## SCS22 (Vesicle-associated membrane protein-associated protein SCS22) in Saccharomyces cerevisiae

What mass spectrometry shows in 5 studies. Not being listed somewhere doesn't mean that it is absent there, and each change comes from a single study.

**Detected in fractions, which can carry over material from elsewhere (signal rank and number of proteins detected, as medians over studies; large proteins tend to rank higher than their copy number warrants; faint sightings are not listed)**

- cultured cells, ER membranes, Rtn1 immunoisolation | no. 380 of 1600 (1 study)

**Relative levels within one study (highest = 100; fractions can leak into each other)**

- fractions of cultured cells: ER membranes, Rtn1 immunoisolation 100, carbonate-washed membranes 14, crude membranes 5, whole 2

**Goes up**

- tunicamycin (4 h) vs untreated [wild-type Saccharomyces cerevisiae cells grown in SCD medium]: 1.8-fold (n=4)
- 2 ug/ml tunicamycin (3 h) vs untreated [whole-cell homogenate of Saccharomyces cerevisiae (strain SSY122) cells grown in SCD medium]: 2-fold (n=3)
- 37 °C vs 23 °C in wild type [mitochondria isolated from Saccharomyces cerevisiae YPH499 cells]: 2.6-fold (n=4)

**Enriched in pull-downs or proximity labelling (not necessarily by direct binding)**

- Hsp78-GFP pull-down vs control pull-down, both in rho0 cells [anti-GFP pull-downs from Saccharomyces cerevisiae rho0 cells lacking mitochondrial DNA grown in galactose medium]: quantified only in rho0 Hsp78-GFP (n=4)

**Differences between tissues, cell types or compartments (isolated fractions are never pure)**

- Elo3-isolated ER membranes vs whole cell lysate [Saccharomyces cerevisiae cells expressing Elo3 bait grown in SCD complete medium]: 37-fold higher (n=3)
- Rtn1-isolated ER membranes vs whole cell lysate [Saccharomyces cerevisiae cells expressing Rtn1 bait grown in SCD complete medium]: 34-fold higher (n=3)